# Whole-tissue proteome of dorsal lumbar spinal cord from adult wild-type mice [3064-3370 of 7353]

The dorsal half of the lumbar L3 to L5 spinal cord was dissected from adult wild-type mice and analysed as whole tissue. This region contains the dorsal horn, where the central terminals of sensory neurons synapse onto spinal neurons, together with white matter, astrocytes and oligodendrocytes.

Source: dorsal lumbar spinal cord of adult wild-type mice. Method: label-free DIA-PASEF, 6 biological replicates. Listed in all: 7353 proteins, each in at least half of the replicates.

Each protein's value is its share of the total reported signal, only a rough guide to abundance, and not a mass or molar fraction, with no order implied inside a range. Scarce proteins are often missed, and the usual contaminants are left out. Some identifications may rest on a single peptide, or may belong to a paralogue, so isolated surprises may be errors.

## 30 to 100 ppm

| gene | accession |
| --- | --- |
| Abca5 | Q8K448 |
| Abraxas2 | Q3TCJ1 |
| Acbd3 | Q8BMP6 |
| Acot2 | Q9QYR9 |
| Acox3 | Q9EPL9 |
| Acss1 | Q99NB1 |
| Adal | Adal |
| Adck1 | Q9D0L4 |
| Agpat1 | O35083 |
| Akt1 | P31750 |
| Alg5 | Q9DB25 |
| Ankmy2 | Q3TPE9 |
| Ano8 | Q6PB70 |
| Ap1s1 | P61967 |
| Ap3m1 | Q9JKC8 |
| Arhgef25 | Q9CWR0 |
| Armt1 | A6H630 |
| Arsa | P50428 |
| Asah2 | Q9JHE3 |
| Atp13a1 | Q9EPE9 |
| Atp8a2 | P98200 |
| Aup1 | P70295 |
| B3gat3 | P58158 |
| Bcas3 | Q8CCN5 |
| Bcr | Q6PAJ1 |
| Bicd1/Bicd2 | Q8BR07 |
| Braf | P28028 |
| C2cd2 | E9Q3C1 |
| C2cd5 | Q7TPS5 |
| Ca1 | P13634 |
| Ca4 | Q64444 |
| Cacnb4 | Q8R0S4 |
| Carmil2 | Q3V3V9 |
| Cbx5 | Q61686 |
| Ccdc6 | D3YZP9 |
| Cd63 | P41731 |
| Cdc42ep1 | Q91W92 |
| Cdr2l | A2A6T1 |
| Ces1c | P23953 |
| Chpt1 | Q8C025 |
| Clcn2 | Q9R0A1 |
| Clcn4 | Q61418 |
| Cldn10 | Q9Z0S6 |
| Clstn1 | Q9EPL2 |
| Cmc1 | Q9CPZ8 |
| Cmip | Q9D486 |
| Cnnm2 | Q3TWN3 |
| Commd1 | Q8K4M5 |
| Commd2 | Q8BXC6 |
| Cp | Q61147 |
| Cpne4 | Q8BLR2 |
| Cpne5/Cpne8/Cpne9 | Q8JZW4 |
| Cryga/Crygd/Cryge/… | P04345 |
| Crym | O54983 |
| Cspg4 | Q8VHY0 |
| Ctbp2 | P56546 |
| Ctps2 | P70303 |
| Ctsa | P16675 |
| Cyp51a1 | Q8K0C4 |
| Cystm1 | Q8K353 |
| D3Ertd751e | Q8BGN2 |
| Dek | Q7TNV0 |
| Dennd10 | Q9D8N2 |
| Dffa | O54786 |
| Dglucy | Q8BH86 |
| Dhx30 | Q99PU8 |
| Diablo | Q9JIQ3 |
| Dnajc8 | Q6NZB0 |
| Dpm3 | Q9D1Q4 |
| Dpp7 | Q9ET22 |
| Dpy19l1 | A6X919 |
| Dzank1 | Q8C008 |
| Edem3 | Q2HXL6 |
| Edil3 | O35474 |
| Eef1akmt2 | Q9D853 |
| Eif2a | Q8BJW6 |
| Eif2b2 | Q99LD9 |
| Eif2b4 | Q61749 |
| Eif3m | Q99JX4 |
| Elfn2 | Q68FM6 |
| Elp3 | Q9CZX0 |
| Emc7 | Q9EP72 |
| Eml6 | Q5SQM0 |
| Ero1a | Q8R180 |
| Evi2a | P20934 |
| Evl | P70429 |
| Exoc5 | Q3TPX4 |
| Fads1 | Q920L1 |
| FAM120A | Q6A0A9 |
| Fam120c | Q8C3F2 |
| Fam131b | Q3TY60 |
| Fam136a | Q9CR98 |
| Fam98a | Q3TJZ6 |
| Fbxo7 | Q3U7U3 |
| Fcho2 | Q3UQN2 |
| Fgf13 | P70377 |
| Flad1 | Q8R123 |
| Flrt3 | Q8BGT1 |
| Fmnl1 | Q9JL26 |
| Fmr1 | P35922 |
| Fry | E9Q8I9 |
| Fto | Q8BGW1 |
| Gab1 | Q9QYY0 |
| Gabra2 | P26048 |
| Gdpgp1 | Q3TLS3 |
| Gipc1 | Q9Z0G0 |
| Gm2a | Q60648 |
| Gmds | Q8K0C9 |
| Gna12 | P27600 |
| Gpcpd1 | Q8C0L9 |
| Gpt2 | Q8BGT5 |
| H2-D1 | H2-D1 |
| Hap1 | O35668 |
| Hcfc1 | Q61191 |
| Hdhd5 | Q91WM2 |
| Hip1 | Q8VD75 |
| Hmgn2 | P09602 |
| Hspa12b | Q9CZJ2 |
| Iba57 | Q8CAK1 |
| Ift22 | Q9DAI2 |
| Igkc | P01837 |
| Igsf3 | Q6ZQA6 |
| Ikbkb | O88351 |
| Ilvbl | Q8BU33 |
| Irs2 | P81122 |
| Itga6 | Q61739 |
| Itgb8 | Q0VBD0 |
| Jph3 | Q9ET77 |
| Kctd16 | Q5DTY9 |
| Kifbp | Q6ZPU9 |
| Kpna4 | O35343 |
| Lamb1 | P02469 |
| Lamtor2 | Q9JHS3 |
| Lbr | Q3U9G9 |
| Lhfpl2 | Q8BGA2 |
| Lnpep | Q8C129 |
| Lrrc4b | P0C192 |
| Lsm12 | Q9D0R8 |
| Lyrm4 | Q8K215 |
| Lysmd1/Lysmd2 | Q9D0E3 |
| Lzic | Q8K3C3 |
| Mab21l1/Mab21l2 | O70299 |
| Magi2 | Q9WVQ1 |
| Maip1 | Q8BHE8 |
| Map2k7 | Q8CE90 |
| Mark2 | Q05512 |
| Mb21d2 | Q8C525 |
| Mboat2 | Q8R3I2 |
| Metap1 | Q8BP48 |
| Metap2 | O08663 |
| Mlycd | Q99J39 |
| Mprip | P97434 |
| Mrpl16 | Q99N93 |
| Mrpl58 | Q8R035 |
| Mrps10 | Q80ZK0 |
| Mrps16 | Q9CPX7 |
| Mrps2 | Q924T2 |
| Mrps26 | Q80ZS3 |
| Mrps31 | Q61733 |
| Mrps34 | Q9JIK9 |
| Mrps7 | Q80X85 |
| Mrps9 | Q9D7N3 |
| Msi2 | Q920Q6 |
| Naa10 | Q9QY36 |
| Naga | Q9QWR8 |
| Ncstn | P57716 |
| Ndel1 | Q9ERR1 |
| Nek7 | Q9ES74 |
| Nhlrc2 | Q8BZW8 |
| Nit1 | Q8VDK1 |
| Nln | Q91YP2 |
| Nr2c2 | P49117 |
| Nrbp1 | Q99J45 |
| Nrbp2 | Q91V36 |
| Nudcd2 | Q9CQ48 |
| Nup214 | Q80U93 |
| Oplah | Q8K010 |
| Osbpl3 | Q9DBS9 |
| Otud7b | B2RUR8 |
| Pank4 | Q80YV4 |
| Pard3 | Q99NH2 |
| Parva | Q9EPC1 |
| Pde2a | Q922S4 |
| Pdlim5 | Q8CI51 |
| Pex11b | Q9Z210 |
| Pex14 | Q9R0A0 |
| Pgrmc2 | Q80UU9 |
| Phactr1 | Q2M3X8 |
| Phf5a | P83870 |
| Phka1 | P18826 |
| Pik3c2a | Q61194 |
| Pir | Q9D711 |
| Plekha6 | Q7TQG1 |
| Plekho2 | Q8K124 |
| Plgrkt | Q9D3P8 |
| Pnkd | Q69ZP3 |
| Ppfia2 | Q8BSS9 |
| Ppm1g | Q61074 |
| Ppp1r12a | Q9DBR7 |
| Prickle2 | Q80Y24 |
| Prkab2 | Q6PAM0 |
| Prkag2 | Q91WG5 |
| Prpf3 | Q922U1 |
| Prpf31 | Q8CCF0 |
| Prps2 | Q9CS42 |
| Psmb8 | P28063 |
| Pten | O08586 |
| Ptpmt1 | Q66GT5 |
| Ptpn9 | O35239 |
| Ptprf | A2A8L5 |
| Ptprg | Q05909 |
| Ptprs | B0V2N1 |
| Pygl | Q9ET01 |
| Qars1 | Q8BML9 |
| Rab2b | P59279 |
| Rab37 | Q9JKM7 |
| Rac3 | P60764 |
| Ranbp2 | Q9ERU9 |
| Rapgef2 | Q8CHG7 |
| Rars2 | Q3U186 |
| Rasgrf1 | P27671 |
| Rbmxl1 | Q91VM5 |
| Rcan2 | Q9JHG2 |
| Rgs10 | Q9CQE5 |
| Rmnd1 | Q8CI78 |
| Rp2 | Q9EPK2 |
| Rpa1 | Q8VEE4 |
| Sap18 | O55128 |
| Sarm1 | Q6PDS3 |
| Scamp4 | Q9JKV5 |
| Sco2 | Q8VCL2 |
| Scrn2 | Q8VCA8 |
| Scyl2 | Q8CFE4 |
| Sec11c | Q9D8V7 |
| Sec61a2 | Q9JLR1 |
| Sema4b | Q62179 |
| Sephs1 | Q8BH69 |
| Serinc1 | Q9QZI8 |
| Serpine2 | Q07235 |
| Setd3 | Q91WC0 |
| Sf3a3 | Q9D554 |
| Sf3b6 | P59708 |
| Sgpl1 | Q8R0X7 |
| Skt | A2AQ25 |
| Slc44a3 | Q921V7 |
| Slc4a10 | Q5DTL9 |
| Slc4a8 | Q8JZR6 |
| Slc9a3r2 | Slc9a3r2 |
| Slc9a7 | Q8BLV3 |
| Smyd2 | Q8R5A0 |
| Snrpf | P62307 |
| Snx17 | Q8BVL3 |
| Sorcs2 | Q9EPR5 |
| Spag9 | Q58A65 |
| Spock2 | Q9ER58 |
| Spred1 | Q924S8 |
| Sqor | Q9R112 |
| Sqstm1 | Q64337 |
| Srp68 | Q8BMA6 |
| Stk38l | Q7TSE6 |
| Strn4 | P58404 |
| Synj2 | Q9D2G5 |
| Syt6 | Q9R0N8 |
| Tapt1 | Q4VBD2 |
| Tars3 | Q8BLY2 |
| Tbc1d15 | Q9CXF4 |
| Tbc1d4 | Q8BYJ6 |
| Tbcc | Q8VCN9 |
| Tbl2 | Q9R099 |
| Tdrd7 | Q8K1H1 |
| Thtpa | Q8JZL3 |
| Timm9 | Q9WV98 |
| Tkfc | Q8VC30 |
| Tm9sf2 | P58021 |
| Tm9sf4 | Q8BH24 |
| Tmed5 | Q9CXE7 |
| Tmem126b | Q9D1R1 |
| Tmem47 | Q9JJG6 |
| Tmtc1 | Q3UV71 |
| Tnpo2 | Q99LG2 |
| Tpbg | Q9Z0L0 |
| Trappc1 | Q5NCF2 |
| Trappc11 | B2RXC1 |
| Trim9 | Q8C7M3 |
| Trio | Q0KL02 |
| Trpv2 | Q9WTR1 |
| Tspan8 | Q8R3G9 |
| Ttc3 | O88196 |
| Ttc39c | Q8VE09 |
| Tusc3 | Q8BTV1 |
| Uap1l1 | Q3TW96 |
| Ube2r2 | Q6ZWZ2 |
| Ube3c | Q80U95 |
| Ubl4a | P21126 |
| Ubr3 | Q5U430 |
| Unc13a/Unc13c | Q4KUS2 |
| Uprt | B1AVZ0 |
| Urod | P70697 |
| Vps26c | O35075 |
| Washc2 | Q6PGL7 |
| Wdr61 | Wdr61 |
| Wwp1 | Q8BZZ3 |
| Wwp2 | Q9DBH0 |
| Yars2 | Q8BYL4 |
| Ybx1 | P62960 |
| Yes1 | Q04736 |
| Zyx | Q62523 |